## Aqueous humor proteins in macaques with ongoing versus absent pig corneal xenograft rejection

Rhesus macaques with full-thickness pig corneal grafts, from wild-type or α-1,3-galactosyltransferase knockout donors, were given steroids with tacrolimus and rituximab. Aqueous humor from eyes whose graft score (opacity, edema, vascularization) had reached 4–5 and was rising was compared with aqueous humor from wild-type grafts that stayed clear for six months.

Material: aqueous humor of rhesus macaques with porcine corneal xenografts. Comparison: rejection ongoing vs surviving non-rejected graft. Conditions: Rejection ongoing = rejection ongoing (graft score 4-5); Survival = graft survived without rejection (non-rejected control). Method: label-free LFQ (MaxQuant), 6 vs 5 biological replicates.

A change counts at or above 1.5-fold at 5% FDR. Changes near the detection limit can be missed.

Of 173 proteins compared, 47 were higher and 55 lower in “Rejection ongoing” than in “Survival”.

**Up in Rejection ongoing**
  APOA1 – Apolipoprotein A-I; 14-fold, 6/6 agree, q=0.002
  APOA2 – Apolipoprotein A-II; 9.7-fold, 6/6 agree, q=0.0005
  EGK_06305 – Prothrombin; 9.2-fold, 6/6 agree, q=0.0005
  ITIH4 – Inter-alpha-trypsin inhibitor heavy chain 4; 6.9-fold, 6/6 agree, q=0.002
  SERPIND1 – Heparin cofactor 2; 5.8-fold, 6/6 agree, q=0.003
  ACTG1 – Actin, cytoplasmic 2; 5.6-fold, 6/6 agree, q=0.003
  EGK_06926 – Apolipoprotein A-IV; 5.2-fold, 6/6 agree, q=0.009
  EGK_11566 – Inter-alpha-trypsin inhibitor heavy chain H1; 4.9-fold, 6/6 agree, q=0.01
  FGA – Fibrinogen alpha chain; 4.8-fold, 5/5 agree, q=0.02
  EGK_18500 – SERPIN domain-containing protein; 4.6-fold, 6/6 agree, q=0.002
  CFI – Complement factor I preproprotein; 4.5-fold, 6/6 agree, q=0.001
  SERPINA3 – Serpin family A member 3; 4.4-fold, 6/6 agree, q=0.0005
  EGK_12191 – Bradykinin; 4.4-fold, 6/6 agree, q=0.003
  TIMP1 – Metalloproteinase inhibitor 1; 4.3-fold, 6/6 agree, q=0.002
  EGK_07394 – Alpha-1-acid glycoprotein; 4.3-fold, 6/6 agree, q=0.003
  C5 – Complement C5; 4.2-fold, 6/6 agree, q=0.007
  EGK_09944 – Leucine-rich alpha-2-glycoprotein; 4.2-fold, 6/6 agree, q=0.005
  EGK_15801 – Alpha-albumin; 3.2-fold, 6/6 agree, q=0.01
  H9H2V9 – Ig-like domain-containing protein; 3.1-fold, 6/6 agree, q=0.009
  EGK_07989 – Alpha-2-antiplasmin; 3.1-fold, 6/6 agree, q=0.003
  EGK_21453 – Ig-like domain-containing protein; 2.9-fold, 3/3 agree, q=0.04
  HP – Haptoglobin; 2.9-fold, 6/6 agree, q=0.003
  VTN – Vitronectin; 2.9-fold, 6/6 agree, q=0.003
  SERPINC1 – Antithrombin-III; 2.8-fold, 6/6 agree, q=0.002
  ITIH2 – Inter-alpha-trypsin inhibitor heavy chain 2; 2.7-fold, 6/6 agree, q=0.02
  A0A5F8APD5 – Ig-like domain-containing protein; 2.7-fold, 6/6 agree, q=0.02
  EGK_15808 – Gc-globulin; 2.6-fold, 6/6 agree, q=0.002
  F1D883 – Anti-quaternary epitope monoclonal antibody heavy chain; 2.6-fold, 6/6 agree, q=0.01
  C9 – Complement component C9; 2.4-fold, 6/6 agree, q=0.01
  EGK_11811 – Alpha-2-HS-glycoprotein; 2.4-fold, 6/6 agree, q=0.01
  CD14 – Monocyte differentiation antigen CD14; 2.2-fold, 6/6 agree, q=0.007
  EGK_17196 – Coagulation factor XII; 2.2-fold, 6/6 agree, q=0.04
  IGFALS – Insulin like growth factor binding protein acid labile subunit; 2.2-fold, 5/6 agree, q=0.04
  EGK_04766 – Fibronectin; 2.2-fold, 6/6 agree, q=0.007
  EGK_04048 – Lumican; 2.2-fold, 6/6 agree, q=0.04
  EGK_11810 – Cystatin fetuin-B-type domain-containing protein; 2.1-fold, 6/6 agree, q=0.01
  A1BG – Alpha-1-B glycoprotein; 2.1-fold, 6/6 agree, q=0.004
  PLG – Plasminogen; 2-fold, 6/6 agree, q=0.007
  EGK_06541 – Hemopexin; 2-fold, 6/6 agree, q=0.007
  F7GMK4 – Ig-like domain-containing protein; 1.9-fold, 6/6 agree, q=0.002
  APOH – Apolipoprotein H; 1.9-fold, 6/6 agree, q=0.01
  EGK_12242 – Apolipoprotein D; 1.9-fold, 6/6 agree, q=0.03
  EGK_11809 – Histidine-rich glycoprotein; 1.9-fold, 6/6 agree, q=0.04
  C3 – C3-beta-c; 1.8-fold, 6/6 agree, q=0.006
  A0A5F8A5V0 – Ig-like domain-containing protein; 1.7-fold, 6/6 agree, q=0.01
  C7 – Complement C7; 1.5-fold, 6/6 agree, q=0.04
  ALB – Albumin; 1.5-fold, 6/6 agree, q=0.04

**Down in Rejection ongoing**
  FBN1 – Fibrillin-1; 7.8-fold, 6/6 agree, q=0.002
  PTGDS – Glutathione-independent PGD synthase; 6-fold, 6/6 agree, q=0.001
  EGK_00344 – Basement membrane-specific heparan sulfate proteoglycan core protein; 5.2-fold, 5/5 agree, q=0.008
  SOD1 – Superoxide dismutase [Cu-Zn]; 5-fold, 4/4 agree, q=0.001
  F5 – Uncharacterized protein; 4.8-fold, 5/5 agree, q=0.002
  ENPP2 – Ectonucleotide pyrophosphatase/phosphodiesterase family member 2 isoform 2 preproprotein; 4.7-fold, 6/6 agree, q=0.002
  EGK_04597 – Secreted frizzled-related protein 3; 4.7-fold, 5/5 agree, q=0.002
  LTBP2 – Latent transforming growth factor beta binding protein 2; 4.6-fold, 6/6 agree, q=0.002
  EGK_07097 – Amyloid beta precursor like protein 2; 4.4-fold, 6/6 agree, q=0.002
  IGFBP7 – Insulin like growth factor binding protein 7; 4.2-fold, 6/6 agree, q=0.0009
  WIF1 – Wnt inhibitory factor 1; 4.1-fold, 6/6 agree, q=0.002
  MYOC – Myocilin; 4-fold, 6/6 agree, q=0.01
  IGFBP6 – Insulin-like growth factor-binding protein 6; 3.6-fold, 4/4 agree, q=0.002
  SOD3 – Superoxide dismutase; 3.5-fold, 6/6 agree, q=0.002
  EGK_18478 – Chromogranin-A; 3.4-fold, 6/6 agree, q=0.0009
  DKK3 – Dickkopf WNT signaling pathway inhibitor 3; 3.4-fold, 6/6 agree, q=0.001
  SCG5 – C-terminal peptide; 3.3-fold, 2/2 agree, q=0.02
  SPP1 – Osteopontin isoform a; 3.3-fold, 6/6 agree, q=0.003
  CST3 – Cystatin-C; 3.1-fold, 6/6 agree, q=0.002
  FBLN1 – Fibulin-1; 3.1-fold, 6/6 agree, q=0.002
  APP – Amyloid-beta A4 protein; 3-fold, 4/4 agree, q=0.003
  NUCB1 – Nucleobindin-1; 3-fold, 2/2 agree, q=0.007
  NPC2 – Epididymal secretory protein E1; 2.9-fold, 5/5 agree, q=0.002
  CLSTN1 – Calsyntenin 1; 2.9-fold, 6/6 agree, q=0.002
  LYZ – Lysozyme C; 2.9-fold, 6/6 agree, q=0.004
  ASAH1 – Ceramidase; 2.9-fold, 4/4 agree, q=0.002
  GPX3 – Glutathione peroxidase; 2.9-fold, 6/6 agree, q=0.002
  ITIH5 – Inter-alpha-trypsin inhibitor heavy chain 5; 2.9-fold, 2/2 agree, q=0.04
  EFEMP1 – EGF containing fibulin extracellular matrix protein 1; 2.7-fold, 6/6 agree, q=0.002
  CDH2 – Cadherin-2; 2.7-fold, 4/4 agree, q=0.002
  PAPPA2 – Pappalysin 2; 2.7-fold, 2/2 agree, q=0.04
  SPARC – Osteonectin; 2.6-fold, 3/3 agree, q=0.02
  WFIKKN2 – WAP, follistatin/kazal, immunoglobulin, kunitz and netrin domain containing 2; 2.6-fold, 5/5 agree, q=0.04
  EGK_01778 – Opticin; 2.6-fold, 6/6 agree, q=0.008
  EGK_20472 – Pro-SAAS; 2.6-fold, 5/5 agree, q=0.009
  RELN – Reelin; 2.5-fold, 3/3 agree, q=0.01
  EGK_10287 – C3 and PZP-like alpha-2-macroglobulin domain-containing protein 8; 2.4-fold, 6/6 agree, q=0.003
  EGK_17495 – Secretogranin III; 2.4-fold, 3/3 agree, q=0.04
  SPON1 – F-spondin; 2.2-fold, 6/6 agree, q=0.004
  CRTAC1 – Cartilage acidic protein 1; 2.1-fold, 4/4 agree, q=0.03
  PSAP – Prosaposin; 2.1-fold, 6/6 agree, q=0.009
  IGFBP2 – Insulin-like growth factor-binding protein 2; 2.1-fold, 5/5 agree, q=0.01
  APLP1 – Amyloid-like protein 1 isoform 2; 2.1-fold, 4/4 agree, q=0.01
  RBP3 – Retinol binding protein 3; 2.1-fold, 5/6 agree, q=0.04
  EGK_09046 – Metalloproteinase inhibitor 2; 2-fold, 5/5 agree, q=0.02
  EGK_09609 – Desmosomal glycoprotein 1; 1.9-fold, 3/3 agree, q=0.04
  EGK_16886 – Testican-1; 1.9-fold, 3/3 agree, q=0.009
  B4GAT1 – Beta-1,4-glucuronyltransferase 1; 1.9-fold, 6/6 agree, q=0.02
  EGK_01779 – LRRNT domain-containing protein; 1.9-fold, 5/5 agree, q=0.03
  EGK_11334 – Follistatin-related protein 1; 1.9-fold, 6/6 agree, q=0.02
  EGK_07990 – Pigment epithelium-derived factor; 1.9-fold, 6/6 agree, q=0.003
  ANGPTL7 – Angiopoietin like 7; 1.9-fold, 5/5 agree, q=0.05
  EGK_12122 – CN hydrolase domain-containing protein; 1.9-fold, 6/6 agree, q=0.01
  EGK_12095 – Beta-1 metal-binding globulin; 1.7-fold, 6/6 agree, q=0.04
  GSN – Actin-depolymerizing factor; 1.6-fold, 6/6 agree, q=0.03

The proteins that rise are mostly plasma proteins: apolipoproteins A-I, A-II and A-IV, prothrombin, inter-alpha-trypsin inhibitor chains, fibrinogen, and complement C5, C9 and factor I. This points to inflammatory leakage across the blood–aqueous barrier. Proteins produced within the eye, such as fibrillin-1, prostaglandin D synthase, myocilin and Wnt inhibitors (WIF1, DKK3, SFRP3), fall; because equal protein amounts were analysed, part of that fall may be dilution, and the control grafts were all from wild-type donors.